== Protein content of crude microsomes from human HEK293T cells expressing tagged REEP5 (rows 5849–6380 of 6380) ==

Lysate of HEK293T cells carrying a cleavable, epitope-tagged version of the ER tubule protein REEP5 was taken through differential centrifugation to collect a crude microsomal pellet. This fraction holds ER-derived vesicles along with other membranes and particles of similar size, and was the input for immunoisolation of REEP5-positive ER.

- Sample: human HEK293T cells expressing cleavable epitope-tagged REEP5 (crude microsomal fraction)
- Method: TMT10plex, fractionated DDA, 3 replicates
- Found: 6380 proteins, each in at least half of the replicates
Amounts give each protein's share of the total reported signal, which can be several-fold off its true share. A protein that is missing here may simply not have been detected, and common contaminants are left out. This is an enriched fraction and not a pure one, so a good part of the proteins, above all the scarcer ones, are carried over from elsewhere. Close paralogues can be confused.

gene	name	abundance (ppm)
PPIP5K2	Inositol hexakisphosphate and diphosphoinositol-pentakisphosphate kinase 2	2.4
BRSK2	Serine/threonine-protein kinase BRSK2	2.4
CFAP20	Cilia- and flagella-associated protein 20	2.4
SFI1	Protein SFI1 homolog	2.4
PDPN	Podoplanin	2.4
CNOT6	CCR4-NOT transcription complex subunit 6	2.4
PALB2	Partner and localizer of BRCA2	2.4
MAN2A2	Alpha-mannosidase 2x	2.4
ARB2A	Cotranscriptional regulator ARB2A	2.3
IFRD1	Interferon-related developmental regulator 1	2.3
RNF8	E3 ubiquitin-protein ligase RNF8	2.3
VAV3	Guanine nucleotide exchange factor VAV3	2.3
EVI5L	EVI5-like protein	2.3
CDYL	Chromodomain Y-like protein	2.3
NAGLU	Alpha-N-acetylglucosaminidase	2.3
PIGQ	Phosphatidylinositol N-acetylglucosaminyltransferase subunit Q	2.3
KDM4B	Lysine-specific demethylase 4B	2.3
TPD52	Tumor protein D52	2.3
SRR	Serine racemase	2.3
SMIM19	Small integral membrane protein 19	2.3
DGCR2	Integral membrane protein DGCR2/IDD	2.3
METTL17	Ribosome assembly protein METTL17, mitochondrial	2.3
PTPMT1	Phosphatidylglycerophosphatase and protein-tyrosine phosphatase 1	2.3
FBXO9	F-box only protein 9	2.3
FANCG	Fanconi anemia group G protein	2.3
HLA-DRB1	HLA class II histocompatibility antigen, DRB1 beta chain	2.3
PANK2	Pantothenate kinase 2, mitochondrial	2.3
SOX13	Transcription factor SOX-13	2.3
NHSL3	NHS-like protein 3	2.3
C6orf89	Bombesin receptor-activated protein C6orf89	2.3
CC2D2A	Coiled-coil and C2 domain-containing protein 2A	2.3
PUS3	tRNA pseudouridine(38/39) synthase	2.3
L3MBTL3	Lethal(3)malignant brain tumor-like protein 3	2.3
TBC1D22B	TBC1 domain family member 22B	2.3
DPH1	2-(3-amino-3-carboxypropyl)histidine synthase subunit 1	2.3
RET	Proto-oncogene tyrosine-protein kinase receptor Ret	2.2
IFT88	Intraflagellar transport protein 88 homolog	2.2
TOMM20	Mitochondrial import receptor subunit TOM20 homolog	2.2
FAM193B	Protein FAM193B	2.2
FBXO30	F-box only protein 30	2.2
RAP1GAP	Rap1 GTPase-activating protein 1	2.2
THAP4	Peroxynitrite isomerase THAP4	2.2
TFAM	Transcription factor A, mitochondrial	2.2
CD151	CD151 antigen	2.2
DEPDC1	DEP domain-containing protein 1A	2.2
NDUFB5	NADH dehydrogenase [ubiquinone] 1 beta subcomplex subunit 5, mitochondrial	2.2
EVL	Ena/VASP-like protein	2.2
NDUFAF3	NADH dehydrogenase [ubiquinone] 1 alpha subcomplex assembly factor 3	2.2
CDK5RAP1	Mitochondrial tRNA methylthiotransferase CDK5RAP1	2.2
RNF5	E3 ubiquitin-protein ligase RNF5	2.2
GLCCI1	Glucocorticoid-induced transcript 1 protein	2.2
DCAF10	DDB1- and CUL4-associated factor 10	2.2
CAMK4	Calcium/calmodulin-dependent protein kinase type IV	2.2
CIC	Protein capicua homolog	2.2
BAG3	BAG family molecular chaperone regulator 3	2.2
WWOX	WW domain-containing oxidoreductase	2.2
CELSR2	Cadherin EGF LAG seven-pass G-type receptor 2	2.2
NUMBL	Numb-like protein	2.2
VARS2	Valine--tRNA ligase, mitochondrial	2.2
LMF1	Lipase maturation factor 1	2.1
CCDC102A	Coiled-coil domain-containing protein 102A	2.1
TANK	TRAF family member-associated NF-kappa-B activator	2.1
ARG2	Arginase-2, mitochondrial	2.1
GPC2	Glypican-2	2.1
MTG1	Mitochondrial ribosome-associated GTPase 1	2.1
ZNF620	Zinc finger protein 620	2.1
SHARPIN	Sharpin	2.1
WWC2	Protein WWC2	2.1
REL	Proto-oncogene c-Rel	2.1
CNTROB	Centrobin	2.1
IFIT1	Antiviral innate immune response effector IFIT1	2.1
MBD4	Methyl-CpG-binding domain protein 4	2.1
IAH1	Isoamyl acetate-hydrolyzing esterase 1 homolog	2.1
C1QL4	Complement C1q-like protein 4	2.1
FER	Tyrosine-protein kinase Fer	2.1
ADIPOR1	Adiponectin receptor protein 1	2.1
FLAD1	FAD synthase	2.1
FBXW9	F-box/WD repeat-containing protein 9	2.1
DIPK1A	Divergent protein kinase domain 1A	2.1
SLC2A13	Proton myo-inositol cotransporter	2.1
MSANTD4	Myb/SANT-like DNA-binding domain-containing protein 4	2.1
BTN2A1	Butyrophilin subfamily 2 member A1	2.1
MYC	Myc proto-oncogene protein	2.1
SENP7	Sentrin-specific protease 7	2
KLHL15	Kelch-like protein 15	2
MICAL1	[F-actin]-monooxygenase MICAL1	2
MCM8	DNA helicase MCM8	2
LIN37	Protein lin-37 homolog	2
KIF13A	Kinesin-like protein KIF13A	2
HEXD	Hexosaminidase D	2
DUSP9	Dual specificity protein phosphatase 9	2
MAP3K7	Mitogen-activated protein kinase kinase kinase 7	2
DEPDC7	DEP domain-containing protein 7	2
ZBTB8OS	Protein archease	2
PLCH1	1-phosphatidylinositol 4,5-bisphosphate phosphodiesterase eta-1	2
LTN1	E3 ubiquitin-protein ligase listerin	2
CYLD	Ubiquitin carboxyl-terminal hydrolase CYLD	2
SOX9	Transcription factor SOX-9	2
HDAC3	Histone deacetylase 3	2
ABCB7	Iron-sulfur clusters transporter ABCB7, mitochondrial	2
DCTN3	Dynactin subunit 3	2
SCYL3	Protein-associating with the carboxyl-terminal domain of ezrin	2
PHRF1	PHD and RING finger domain-containing protein 1	2
DOCK5	Dedicator of cytokinesis protein 5	2
SCAPER	S phase cyclin A-associated protein in the endoplasmic reticulum	2
ZSCAN21	Zinc finger and SCAN domain-containing protein 21	1.9
HDDC2	5'-deoxynucleotidase HDDC2	1.9
MAIP1	m-AAA protease-interacting protein 1, mitochondrial	1.9
PCGF5	Polycomb group RING finger protein 5	1.9
FYTTD1	UAP56-interacting factor	1.9
SCRN3	Secernin-3	1.9
RAB11FIP4	Rab11 family-interacting protein 4	1.9
DLC1	Rho GTPase-activating protein 7	1.9
ZNF16	Zinc finger protein 16	1.9
BCKDK	Branched-chain alpha-ketoacid dehydrogenase kinase	1.9
DEPDC5	GATOR1 complex protein DEPDC5	1.9
GTF2A1	Transcription initiation factor IIA subunit 1	1.9
CENPP	Centromere protein P	1.9
GALNT1	Polypeptide N-acetylgalactosaminyltransferase 1	1.9
ELF1	ETS-related transcription factor Elf-1	1.9
CALCOCO1	Calcium-binding and coiled-coil domain-containing protein 1	1.9
BORCS6	BLOC-1-related complex subunit 6	1.9
CNOT8	CCR4-NOT transcription complex subunit 8	1.9
DENND2B	DENN domain-containing protein 2B	1.9
CYP4F22	Ultra-long-chain fatty acid omega-hydroxylase	1.9
PHIP	PH-interacting protein	1.9
JAKMIP1	Janus kinase and microtubule-interacting protein 1	1.9
NFIA	Nuclear factor 1 A-type	1.9
LRP5	Low-density lipoprotein receptor-related protein 5	1.9
SPC24	Kinetochore protein Spc24	1.9
TRIM11	E3 ubiquitin-protein ligase TRIM11	1.9
ERCC6L2	DNA excision repair protein ERCC-6-like 2	1.9
BCAR1	Breast cancer anti-estrogen resistance protein 1	1.8
ZNF771	Zinc finger protein 771	1.8
METTL1	tRNA (guanine-N(7)-)-methyltransferase	1.8
KCNA3	Potassium voltage-gated channel subfamily A member 3	1.8
ZNF521	Zinc finger protein 521	1.8
ETNK2	Ethanolamine kinase 2	1.8
ZNF292	Zinc finger protein 292	1.8
DIAPH2	Protein diaphanous homolog 2	1.8
TMEM67	Meckelin	1.8
NIPA1	Magnesium transporter NIPA1	1.8
SMARCD3	SWI/SNF-related matrix-associated actin-dependent regulator of chromatin subfamily D member 3	1.8
ALAD	Delta-aminolevulinic acid dehydratase	1.8
ATG14	Beclin 1-associated autophagy-related key regulator	1.8
TUBD1	Tubulin delta chain	1.8
MINDY3	Ubiquitin carboxyl-terminal hydrolase MINDY-3	1.8
MRPS30	Large ribosomal subunit protein mL65	1.8
UBXN2B	UBX domain-containing protein 2B	1.8
GRID1	Glutamate receptor ionotropic, delta-1	1.8
FAM219B	Protein FAM219B	1.8
PCIF1	mRNA (2'-O-methyladenosine-N(6)-)-methyltransferase	1.8
KAZN	Kazrin	1.8
PMS1	PMS1 protein homolog 1	1.8
PHTF2	Protein PHTF2	1.8
TRIM65	E3 ubiquitin-protein ligase TRIM65	1.8
CDC42EP4	Cdc42 effector protein 4	1.8
TMC7	Transmembrane channel-like protein 7	1.8
DGKD	Diacylglycerol kinase delta	1.7
EPHB2	Ephrin type-B receptor 2	1.7
TRAF4	TNF receptor-associated factor 4	1.7
FBXL12	F-box/LRR-repeat protein 12	1.7
ZNF148	Zinc finger protein 148	1.7
MBIP	MAP3K12-binding inhibitory protein 1	1.7
CEP43	Centrosomal protein 43	1.7
POLK	DNA polymerase kappa	1.7
MAP3K20	Mitogen-activated protein kinase kinase kinase 20	1.7
NEMP2	Nuclear envelope integral membrane protein 2	1.7
GSTZ1	Maleylacetoacetate isomerase	1.7
NADK	NAD kinase	1.7
FAM193A	Protein FAM193A	1.7
ERAP1	Endoplasmic reticulum aminopeptidase 1	1.7
INTS9	Integrator complex subunit 9	1.7
COMMD9	COMM domain-containing protein 9	1.7
TSPAN7	Tetraspanin-7	1.7
TMEM165	Putative divalent cation/proton antiporter TMEM165	1.7
PSME1	Proteasome activator complex subunit 1	1.7
FAM76A	Protein FAM76A	1.7
BCLAF3	BCLAF1 and THRAP3 family member 3	1.7
MFHAS1	Malignant fibrous histiocytoma-amplified sequence 1	1.7
MTUS1	Microtubule-associated tumor suppressor 1	1.7
SPG7	Mitochondrial inner membrane m-AAA protease component paraplegin	1.7
ETAA1	Ewing's tumor-associated antigen 1	1.7
PTEN	Phosphatidylinositol 3,4,5-trisphosphate 3-phosphatase and dual-specificity protein phosphatase PTEN	1.7
LZTS3	Leucine zipper putative tumor suppressor 3	1.7
TRIM39	E3 ubiquitin-protein ligase TRIM39	1.6
VPS8	Vacuolar protein sorting-associated protein 8 homolog	1.6
RILPL1	RILP-like protein 1	1.6
GPSM1	G-protein-signaling modulator 1	1.6
RP9	Retinitis pigmentosa 9 protein	1.6
LIMD1	LIM domain-containing protein 1	1.6
SNX25	Sorting nexin-25	1.6
SLC18B1	MFS-type transporter SLC18B1	1.6
GPBP1L1	Vasculin-like protein 1	1.6
ZNF428	Zinc finger protein 428	1.6
CEP41	Centrosomal protein of 41 kDa	1.6
CLN5	Bis(monoacylglycero)phosphate synthase CLN5	1.6
PLTP	Phospholipid transfer protein	1.6
GCDH	Glutaryl-CoA dehydrogenase, mitochondrial	1.6
POLDIP3	Polymerase delta-interacting protein 3	1.6
SEMA4B	Semaphorin-4B	1.6
NUBP2	Cytosolic Fe-S cluster assembly factor NUBP2	1.6
ZBTB24	Zinc finger and BTB domain-containing protein 24	1.6
GHITM	Growth hormone-inducible transmembrane protein	1.6
OTUD5	OTU domain-containing protein 5	1.5
GABPA	GA-binding protein alpha chain	1.5
PARP16	Protein mono-ADP-ribosyltransferase PARP16	1.5
UPP1	Uridine phosphorylase 1	1.5
COBL	Protein cordon-bleu	1.5
CNTRL	Centriolin	1.5
XPA	DNA repair protein complementing XP-A cells	1.5
DCAF11	DDB1- and CUL4-associated factor 11	1.5
GINS2	DNA replication complex GINS protein PSF2	1.5
PTPN14	Tyrosine-protein phosphatase non-receptor type 14	1.5
DUS1L	tRNA-dihydrouridine(16/17) synthase [NAD(P)(+)]-like	1.5
SMOC1	SPARC-related modular calcium-binding protein 1	1.5
GREB1	Protein GREB1	1.5
HUS1	Checkpoint protein HUS1	1.5
DDHD2	Triacylglycerol hydrolase DDHD2	1.5
GSTCD	Glutathione S-transferase C-terminal domain-containing protein	1.5
ITGB5	Integrin beta-5	1.5
GAS8	Dynein regulatory complex subunit 4	1.5
ARHGEF18	Rho guanine nucleotide exchange factor 18	1.5
RNF167	E3 ubiquitin-protein ligase RNF167	1.5
MYBL2	Myb-related protein B	1.5
DET1	DET1 homolog	1.5
PIK3CB	Phosphatidylinositol 4,5-bisphosphate 3-kinase catalytic subunit beta isoform	1.5
SIK2	Serine/threonine-protein kinase SIK2	1.5
CCNK	Cyclin-K	1.5
CNTNAP1	Contactin-associated protein 1	1.5
IQCE	IQ domain-containing protein E	1.5
PANK3	Pantothenate kinase 3	1.4
CRLF3	Cytokine receptor-like factor 3	1.4
NR2C1	Nuclear receptor subfamily 2 group C member 1	1.4
KIAA0232	Uncharacterized protein KIAA0232	1.4
DENND5B	DENN domain-containing protein 5B	1.4
SV2A	Synaptic vesicle glycoprotein 2A	1.4
SIRT7	NAD-dependent protein deacetylase sirtuin-7	1.4
ERF	ETS domain-containing transcription factor ERF	1.4
SHCBP1	SHC SH2 domain-binding protein 1	1.4
GAL	Galanin peptides	1.4
KBTBD8	Kelch repeat and BTB domain-containing protein 8	1.4
RUSC1	AP-4 complex accessory subunit RUSC1	1.4
RMI1	RecQ-mediated genome instability protein 1	1.4
LLGL2	LLGL scribble cell polarity complex component 2	1.4
SPIRE1	Protein spire homolog 1	1.4
HTRA2	Serine protease HTRA2, mitochondrial	1.4
PRKAB1	5'-AMP-activated protein kinase subunit beta-1	1.4
BPGM	Bisphosphoglycerate mutase	1.4
PASK	PAS domain-containing serine/threonine-protein kinase	1.4
LGALS1	Galectin-1	1.4
ABCA3	Phospholipid-transporting ATPase ABCA3	1.4
SUFU	Suppressor of fused homolog	1.4
QSOX1	Sulfhydryl oxidase 1	1.4
PDE5A	cGMP-specific 3',5'-cyclic phosphodiesterase	1.3
ZNF70	Zinc finger protein 70	1.3
CCNE2	G1/S-specific cyclin-E2	1.3
PPP6R1	Serine/threonine-protein phosphatase 6 regulatory subunit 1	1.3
PFDN5	Prefoldin subunit 5	1.3
ECSIT	Evolutionarily conserved signaling intermediate in Toll pathway, mitochondrial	1.3
DIRAS1	GTP-binding protein Di-Ras1	1.3
ATP5MG	ATP synthase F(0) complex subunit g, mitochondrial	1.3
ATRIP	ATR-interacting protein	1.3
CAMSAP3	Calmodulin-regulated spectrin-associated protein 3	1.3
SPIN1	Spindlin-1	1.3
TAMM41	Phosphatidate cytidylyltransferase, mitochondrial	1.3
RAI1	Retinoic acid-induced protein 1	1.3
TRIM24	Transcription intermediary factor 1-alpha	1.3
MTMR4	Phosphatidylinositol-3,5-bisphosphate 3-phosphatase MTMR4	1.3
PLEKHA3	Pleckstrin homology domain-containing family A member 3	1.3
ZNRF3	E3 ubiquitin-protein ligase ZNRF3	1.3
ANKRD52	Serine/threonine-protein phosphatase 6 regulatory ankyrin repeat subunit C	1.3
ENY2	Transcription and mRNA export factor ENY2	1.3
FARS2	Phenylalanine--tRNA ligase, mitochondrial	1.3
BTBD8	BTB/POZ domain-containing protein 8	1.3
RWDD2B	RWD domain-containing protein 2B	1.3
USP40	Ubiquitin carboxyl-terminal hydrolase 40	1.3
TMEM38A	Trimeric intracellular cation channel type A	1.3
SUDS3	Sin3 histone deacetylase corepressor complex component SDS3	1.3
ASB6	Ankyrin repeat and SOCS box protein 6	1.3
NLRX1	NLR family member X1	1.3
MON1A	Vacuolar fusion protein MON1 homolog A	1.3
TMEM59L	Transmembrane protein 59-like	1.3
PELI1	E3 ubiquitin-protein ligase pellino homolog 1	1.3
CCDC71	Coiled-coil domain-containing protein 71	1.2
ZNF658	Zinc finger protein 658	1.2
BIN3	Bridging integrator 3	1.2
WDR47	WD repeat-containing protein 47	1.2
ALG10	Dol-P-Glc:Glc(2)Man(9)GlcNAc(2)-PP-Dol alpha-1,2-glucosyltransferase	1.2
TST	Thiosulfate sulfurtransferase	1.2
ARHGAP39	Rho GTPase-activating protein 39	1.2
FADS2	Acyl-CoA 6-desaturase	1.2
PLBD2	Putative phospholipase B-like 2	1.2
GPBP1	Vasculin	1.2
SESN3	Sestrin-3	1.2
DUSP23	Dual specificity protein phosphatase 23	1.2
KIAA0513	Uncharacterized protein KIAA0513	1.2
UBFD1	Ubiquitin domain-containing protein UBFD1	1.2
ACTR5	Actin-related protein 5	1.2
TRPV4	Transient receptor potential cation channel subfamily V member 4	1.2
ZNF280C	Zinc finger protein 280C	1.2
AVL9	Late secretory pathway protein AVL9 homolog	1.2
TET2	Methylcytosine dioxygenase TET2	1.2
CRYGD	Gamma-crystallin D	1.2
MTX3	Metaxin-3	1.2
GXYLT2	Glucoside xylosyltransferase 2	1.2
TMEM163	Transmembrane protein 163	1.2
PSRC1	Proline/serine-rich coiled-coil protein 1	1.2
FAM171A2	Protein FAM171A2	1.2
GATC	Glutamyl-tRNA(Gln) amidotransferase subunit C, mitochondrial	1.2
MCM10	Protein MCM10 homolog	1.2
MRPS11	Small ribosomal subunit protein uS11m	1.1
ZCCHC12	Zinc finger CCHC domain-containing protein 12	1.1
TNFRSF21	Tumor necrosis factor receptor superfamily member 21	1.1
PHLPP1	PH domain leucine-rich repeat-containing protein phosphatase 1	1.1
TP73	Tumor protein p73	1.1
CMTM4	CKLF-like MARVEL transmembrane domain-containing protein 4	1.1
LZTS1	Leucine zipper putative tumor suppressor 1	1.1
SGSM3	Small G protein signaling modulator 3	1.1
MFSD10	Major facilitator superfamily domain-containing protein 10	1.1
MYO10	Unconventional myosin-X	1.1
HEMK2	Methyltransferase HEMK2	1.1
MAP3K15	Mitogen-activated protein kinase kinase kinase 15	1.1
MRPL14	Large ribosomal subunit protein uL14m	1.1
NPDC1	Neural proliferation differentiation and control protein 1	1.1
BMP7	Bone morphogenetic protein 7	1.1
GADD45GIP1	Large ribosomal subunit protein mL64	1.1
PTPN12	Tyrosine-protein phosphatase non-receptor type 12	1.1
AURKA	Aurora kinase A	1.1
PDSS1	All trans-polyprenyl-diphosphate synthase PDSS1	1.1
PODXL2	Podocalyxin-like protein 2	1.1
SDK1	Protein sidekick-1	1.1
POU2F1	POU domain, class 2, transcription factor 1	1.1
FGFR1OP2	FGFR1 oncogene partner 2	1.1
ALKBH2	DNA oxidative demethylase ALKBH2	1.1
TTC21B	Tetratricopeptide repeat protein 21B	1.1
TMSB15A	Thymosin beta-15A	1.1
USP53	Ubiquitin carboxyl-terminal hydrolase 53	1
RASSF7	Ras association domain-containing protein 7	1
FRRS1L	DOMON domain-containing protein FRRS1L	1
RNF185	E3 ubiquitin-protein ligase RNF185	1
NUDT19	Acyl-coenzyme A diphosphatase NUDT19	1
Q6ZSR9	Uncharacterized protein FLJ45252	1
SLX4	Structure-specific endonuclease subunit SLX4	1
UBAP1	Ubiquitin-associated protein 1	1
TARDBP	TAR DNA-binding protein 43	1
GAREM1	GRB2-associated and regulator of MAPK protein 1	1
TRIM37	E3 ubiquitin-protein ligase TRIM37	1
HOXA5	Homeobox protein Hox-A5	1
PAM16	Mitochondrial import inner membrane translocase subunit TIM16	1
EID2	EP300-interacting inhibitor of differentiation 2	1
CHMP1B	Charged multivesicular body protein 1b	1
HOOK2	Protein Hook homolog 2	1
MARF1	Meiosis regulator and mRNA stability factor 1	0.99
TMEM160	Transmembrane protein 160	0.99
FAM13B	Protein FAM13B	0.98
MAPK7	Mitogen-activated protein kinase 7	0.98
PNPLA8	Calcium-independent phospholipase A2-gamma	0.98
GPRC5B	G-protein coupled receptor family C group 5 member B	0.98
BID	BH3-interacting domain death agonist	0.97
ZNF3	Zinc finger protein 3	0.97
FN1	Fibronectin	0.96
RBM24	RNA-binding protein 24	0.96
ESRRA	Steroid hormone receptor ERR1	0.95
ELK1	ETS domain-containing protein Elk-1	0.95
WDR76	WD repeat-containing protein 76	0.95
PBX2	Pre-B-cell leukemia transcription factor 2	0.95
WRNIP1	ATPase WRNIP1	0.95
UNG	Uracil-DNA glycosylase	0.95
METTL5	rRNA N(6)-adenosine-methyltransferase METTL5	0.93
LPIN3	Phosphatidate phosphatase LPIN3	0.93
ZNF503	Zinc finger protein 503	0.93
ZNF865	Zinc finger protein 865	0.93
LSM14B	Protein LSM14 homolog B	0.92
PI4KB	Phosphatidylinositol 4-kinase beta	0.92
SDCCAG8	Serologically defined colon cancer antigen 8	0.92
BAG4	BAG family molecular chaperone regulator 4	0.92
SLC6A9	Sodium- and chloride-dependent glycine transporter 1	0.92
CAMK2B	Calcium/calmodulin-dependent protein kinase type II subunit beta	0.91
FAM171B	Protein FAM171B	0.9
ELOVL2	Very long chain fatty acid elongase 2	0.89
FMNL3	Formin-like protein 3	0.89
ARID3A	AT-rich interactive domain-containing protein 3A	0.89
GNAZ	Guanine nucleotide-binding protein G(z) subunit alpha	0.89
MAPK8IP1	C-Jun-amino-terminal kinase-interacting protein 1	0.88
RPUSD4	Pseudouridylate synthase RPUSD4, mitochondrial	0.88
UNC119	Protein unc-119 homolog A	0.88
APBA2	Amyloid-beta A4 precursor protein-binding family A member 2	0.88
ELF2	ETS-related transcription factor Elf-2	0.87
ZNF407	Zinc finger protein 407	0.87
CSPG5	Chondroitin sulfate proteoglycan 5	0.86
RBBP9	Serine hydrolase RBBP9	0.86
SPATA2L	Spermatogenesis-associated protein 2-like protein	0.86
UQCC1	Ubiquinol-cytochrome c reductase complex assembly factor 1	0.86
SEMA3F	Semaphorin-3F	0.86
LIMK1	LIM domain kinase 1	0.86
ZNF574	Zinc finger protein 574	0.83
TYW5	tRNA wybutosine-synthesizing protein 5	0.83
MOCOS	Molybdenum cofactor sulfurase	0.83
DDAH1	N(G),N(G)-dimethylarginine dimethylaminohydrolase 1	0.83
RASAL2	Ras GTPase-activating protein nGAP	0.83
MFSD4B	Sodium-dependent glucose transporter 1	0.83
CSPG4	Chondroitin sulfate proteoglycan 4	0.83
MRS2	Magnesium transporter MRS2 homolog, mitochondrial	0.82
FOXJ3	Forkhead box protein J3	0.82
FLCN	Folliculin	0.81
PER1	Period circadian protein homolog 1	0.8
MLLT1	Protein ENL	0.79
PPP1R12B	Protein phosphatase 1 regulatory subunit 12B	0.79
AFF1	AF4/FMR2 family member 1	0.78
GTPBP8	GTP-binding protein 8	0.77
PMM1	Phosphomannomutase 1	0.76
RSPRY1	RING finger and SPRY domain-containing protein 1	0.75
DLGAP4	Disks large-associated protein 4	0.74
CROT	Peroxisomal carnitine O-octanoyltransferase	0.74
TROAP	Tastin	0.74
PDPK1	3-phosphoinositide-dependent protein kinase 1	0.74
PUS7L	Pseudouridylate synthase PUS7L	0.73
RESF1	Retroelement silencing factor 1	0.72
LMCD1	LIM and cysteine-rich domains protein 1	0.7
CUEDC2	CUE domain-containing protein 2	0.7
CTDSPL	CTD small phosphatase-like protein	0.7
BTBD10	BTB/POZ domain-containing protein 10	0.7
FLT1	Vascular endothelial growth factor receptor 1	0.7
APPBP2	Amyloid protein-binding protein 2	0.7
GARRE1	Granule associated Rac and RHOG effector protein 1	0.7
ZMAT5	Zinc finger matrin-type protein 5	0.68
HDAC7	Histone deacetylase 7	0.68
POLR2D	DNA-directed RNA polymerase II subunit RPB4	0.67
ZNF330	Zinc finger protein 330	0.66
DIP2C	Disco-interacting protein 2 homolog C	0.66
SZT2	KICSTOR complex protein SZT2	0.66
MCU	Calcium uniporter protein, mitochondrial	0.66
EVC	EvC complex member EVC	0.65
ZRANB1	Ubiquitin thioesterase ZRANB1	0.65
GID4	Glucose-induced degradation protein 4 homolog	0.64
GRIP1	Glutamate receptor-interacting protein 1	0.64
NEIL2	Endonuclease 8-like 2	0.63
HOMEZ	Homeobox and leucine zipper protein Homez	0.63
ACSF2	Medium-chain acyl-CoA ligase ACSF2, mitochondrial	0.63
TOX4	TOX high mobility group box family member 4	0.63
RBL2	Retinoblastoma-like protein 2	0.63
ASB3	Ankyrin repeat and SOCS box protein 3	0.62
COMMD3	COMM domain-containing protein 3	0.62
DTL	Denticleless protein homolog	0.62
SSH1	Protein phosphatase Slingshot homolog 1	0.61
FNBP1L	Formin-binding protein 1-like	0.61
NME4	Nucleoside diphosphate kinase, mitochondrial	0.6
C1orf52	UPF0690 protein C1orf52	0.6
SUMF1	Formylglycine-generating enzyme	0.59
C18orf21	UPF0711 protein C18orf21	0.59
CCSER1	Serine-rich coiled-coil domain-containing protein 1	0.58
FMN2	Formin-2	0.58
SAP130	Histone deacetylase complex subunit SAP130	0.58
NR2F6	Nuclear receptor subfamily 2 group F member 6	0.58
PCCB	Propionyl-CoA carboxylase beta chain, mitochondrial	0.58
ERCC2	General transcription and DNA repair factor IIH helicase subunit XPD	0.57
FKBPL	FK506-binding protein-like	0.56
MTO1	5-taurinomethyluridine-[tRNA] synthase subunit MTO1, mitochondrial	0.56
NDUFS7	NADH dehydrogenase [ubiquinone] iron-sulfur protein 7, mitochondrial	0.56
FOXO3	Forkhead box protein O3	0.56
ATPAF1	ATP synthase mitochondrial F1 complex assembly factor 1	0.55
HASPIN	Serine/threonine-protein kinase haspin	0.55
LAMA3	Laminin subunit alpha-3	0.55
CUL9	Cullin-9	0.55
NBEAL2	Neurobeachin-like protein 2	0.55
TBC1D22A	TBC1 domain family member 22A	0.55
TRUB2	Pseudouridylate synthase TRUB2, mitochondrial	0.54
PBX1	Pre-B-cell leukemia transcription factor 1	0.53
ETHE1	Persulfide dioxygenase ETHE1, mitochondrial	0.52
TADA2B	Transcriptional adapter 2-beta	0.52
AMOTL2	Angiomotin-like protein 2	0.52
MRPL40	Large ribosomal subunit protein mL40	0.51
E4F1	Transcription factor E4F1	0.51
MRPL55	Large ribosomal subunit protein mL55	0.51
GIGYF1	GRB10-interacting GYF protein 1	0.5
MUS81	Structure-specific endonuclease subunit MUS81	0.5
OGFR	Opioid growth factor receptor	0.49
MTARC2	Mitochondrial amidoxime reducing component 2	0.49
ERICH5	Glutamate-rich protein 5	0.49
ZKSCAN2	Zinc finger protein with KRAB and SCAN domains 2	0.49
XIAP	E3 ubiquitin-protein ligase XIAP	0.48
TNRC6A	Trinucleotide repeat-containing gene 6A protein	0.47
SMIM13	Small integral membrane protein 13	0.47
RERE	Arginine-glutamic acid dipeptide repeats protein	0.47
FSTL1	Follistatin-related protein 1	0.47
FNTA	Protein farnesyltransferase/geranylgeranyltransferase type-1 subunit alpha	0.47
C17orf75	Protein Njmu-R1	0.46
ARRB2	Beta-arrestin-2	0.46
RASSF8	Ras association domain-containing protein 8	0.46
MMAB	Corrinoid adenosyltransferase MMAB	0.46
WDR59	GATOR2 complex protein WDR59	0.45
STK32C	Serine/threonine-protein kinase 32C	0.45
ATG2A	Autophagy-related protein 2 homolog A	0.44
TUFT1	Tuftelin	0.44
DUSP12	Dual specificity protein phosphatase 12	0.44
TRAF6	TNF receptor-associated factor 6	0.44
GORAB	RAB6-interacting golgin	0.43
ZIC2	Zinc finger protein ZIC 2	0.43
LRCH2	Leucine-rich repeat and calponin homology domain-containing protein 2	0.42
XBP1	X-box-binding protein 1	0.42
FUT4	Alpha-(1,3)-fucosyltransferase 4	0.42
MTNAP1	Mitochondrial nucleoid-associated protein 1	0.42
MEGF10	Multiple epidermal growth factor-like domains protein 10	0.42
EIF2AK1	Eukaryotic translation initiation factor 2-alpha kinase 1	0.41
TMEM79	Transmembrane protein 79	0.41
BAHCC1	BAH and coiled-coil domain-containing protein 1	0.41
HSPG2	Basement membrane-specific heparan sulfate proteoglycan core protein	0.41
SLC24A1	Sodium/potassium/calcium exchanger 1	0.4
PLEKHA1	Pleckstrin homology domain-containing family A member 1	0.4
IDH3G	Isocitrate dehydrogenase [NAD] subunit gamma, mitochondrial	0.4
LRRC8D	Volume-regulated anion channel subunit LRRC8D	0.39
TPRN	Taperin	0.39
ZNF384	Zinc finger protein 384	0.39
FUT11	GDP-fucose protein O-fucosyltransferase 4	0.39
CDR2L	Cerebellar degeneration-related protein 2-like	0.38
COQ7	NADPH-dependent 3-demethoxyubiquinone 3-hydroxylase, mitochondrial	0.38
KDM6A	Lysine-specific demethylase 6A	0.38
R3HCC1L	Coiled-coil domain-containing protein R3HCC1L	0.38
MRPL10	Large ribosomal subunit protein uL10m	0.38
ZFTRAF1	Zinc finger TRAF-type-containing protein 1	0.38
PHF23	PHD finger protein 23	0.36
SNAPC4	snRNA-activating protein complex subunit 4	0.36
RBP1	Retinol-binding protein 1	0.36
R3HDM1	R3H domain-containing protein 1	0.36
NCOA7	Nuclear receptor coactivator 7	0.34
MRPS14	Small ribosomal subunit protein uS14m	0.34
HAX1	HCLS1-associated protein X-1	0.32
PKP1	Plakophilin-1	0.31
COG8	Conserved oligomeric Golgi complex subunit 8	0.31
ADAMTS17	A disintegrin and metalloproteinase with thrombospondin motifs 17	0.28
METTL15	12S rRNA N(4)-cytidine methyltransferase METTL15	0.22